# Homo sapiens Centlein (CNTLN)

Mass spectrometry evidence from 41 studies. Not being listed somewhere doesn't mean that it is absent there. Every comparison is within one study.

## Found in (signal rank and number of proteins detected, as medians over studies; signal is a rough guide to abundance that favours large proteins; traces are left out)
Merkel cell carcinoma xenograft tumor (Homo sapiens with Mus musculus)	no. 1200 of 11000 (1 study)
urinary bladder	no. 540 of 1600 (1 study)
D283 Med cells	no. 3600 of 9600 (1 study)
BT-549 cells	no. 3300 of 7500 (1 study)
OCI-Ly1 cells	no. 3700 of 7900 (1 study)
A375 cells	no. 3400 of 6500 (2 studies, 2800 to 3900)
colon organoids	no. 3700 of 7500 (1 study)
HEK293T cells	no. 3800 of 7100 (3 studies, 3500 to 4200)
A549 cells	no. 3900 of 7400 (2 studies, 2600 to 5200)
soleus muscle	no. 3500 of 5800 (1 study)
cancer cell lines	no. 4000 of 7300 (1 study)
T-ALL cells	no. 4300 of 7500 (1 study)
colon goblet cells	no. 4100 of 6800 (1 study)
HPAC cells	no. 4000 of 6100 (1 study)
transplanted colon organoids	no. 4400 of 6700 (1 study)
OVCAR-8 cells	no. 4400 of 6600 (1 study)
SH-SY5Y cells	no. 5400 of 9400 (3 studies, 5200 to 6200)
embryonic stem cells	no. 5600 of 9200 (2 studies, 5400 to 5800)
induced pluripotent stem cells	no. 5700 of 9600 (1 study)
embryoid bodies	no. 5700 of 9500 (1 study)
fibroblasts (Homo sapiens with Murine respirovirus)	no. 5000 of 7300 (1 study)
KBM-7 cells	no. 5100 of 7500 (1 study)
MAST109 cells	no. 5600 of 8700 (1 study)
foreskin fibroblasts	no. 5900 of 8800 (1 study)
Mast97 cells	no. 6000 of 8700 (1 study)
KCNR cells	no. 6000 of 8700 (1 study)
1321N1 cells	no. 6900 of 11000 (1 study)
SK-MEL-28 cells	no. 7400 of 11000 (1 study)

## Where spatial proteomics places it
cytosol	NCI-H1975 cells, NCI-H2009 cells
centrosome	HEK293 cells

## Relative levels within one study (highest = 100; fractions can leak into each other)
BT-549 cells 100, HCC1187 cells 83, HCC1954 cells 77, HCC1937 cells 70, down to SK-BR-3 cells 41
BT-549 cells 100, HCC1937 cells 97, HCC1599 cells 58, MDA-MB-468 cells 57, down to HCC2157 cells 25
KARPAS-45 cells 100, 697 cells 82, SEM cells 80, SUP-B15 cells 77, down to PEER cells 23
fractions of neural stem cells: cytosol 100, whole 96, nucleus 30

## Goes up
HIV-1 and SARS-CoV-2 co-infection vs mock, in primary human brain astrocytes cultured from healthy cortical tissue: 1.4x (n=3)
chronic BRAF-inhibitor resistant vs parental, both DMSO-treated, in human K029A melanoma cells: 1.9x (n=3)
pitavastatin plus GGPP vs pitavastatin alone, in BRAF-inhibitor resistant cells, in human K029A melanoma cells: 1.4x (n=3)
large cell neuroendocrine carcinoma vs adenocarcinoma, in early-stage non-small cell lung cancer tumours: 1.5x (n=10)

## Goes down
gemcitabine (20 nM, 24 h) vs untreated, in human A375 melanoma cells: 2.4x (n=3)
DMAG-17 (3 days) vs untreated, in proliferative early-passage human IMR90 lung fibroblasts: 1.8x (n=3)
day 3 of neuronal differentiation vs undifferentiated iPSCs, in human KOLF2.1J iPSCs differentiated into neurons in culture: quantified only in day 0 (n=5)
pitavastatin (24 h) vs DMSO, in BRAF-inhibitor resistant cells, in human K029A melanoma cells: 1.4x (n=3)
compound T (48 h) vs DMSO, in human LNCaP cells: 1.6x (n=3)
CTCF degradation by IAA (12 h) vs untreated, in human SEM B-cell acute lymphoblastic leukemia cells carrying an auxin-inducible degron on CTCF: 1.4x (n=3)
CTCF degradation by IAA (24 h) vs untreated, in human SEM B-cell acute lymphoblastic leukemia cells carrying an auxin-inducible degron on CTCF: 1.6x (n=3)
CTCF degradation by IAA (48 h) vs untreated, in human SEM B-cell acute lymphoblastic leukemia cells carrying an auxin-inducible degron on CTCF: 1.5x (n=3)
MVA infection (12 h) vs mock-infected (12 h), in PMA-differentiated human THP-1 macrophages: 1.7x (n=2)
MVA infection with cytosine arabinoside (12 h) vs mock-infected (12 h), in PMA-differentiated human THP-1 macrophages: 1.6x (n=2)

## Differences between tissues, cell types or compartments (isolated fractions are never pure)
nucleus vs whole cell input, in human neural stem cells: 2.6x lower (n=4)
nucleus vs cytosol, in human neural stem cells: 2.8x lower (n=4)

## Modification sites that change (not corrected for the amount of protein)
S22 phosphorylation (Q9NXG0): 10% serum (10 min) vs untreated, in human cardiac myocytes (HCM) in culture: 2.3x lower (n=4)
S22 phosphorylation (Q9NXG0): 14H SGK inhibitor vs DMSO, both with IGF1, in human HEK293 cells: 1.7x lower (n=3)
S515 phosphorylation (Q9NXG0): MRTX1257 (72 h) vs DMSO, in human SW837 colorectal cancer cells: 2.4x higher (n=4)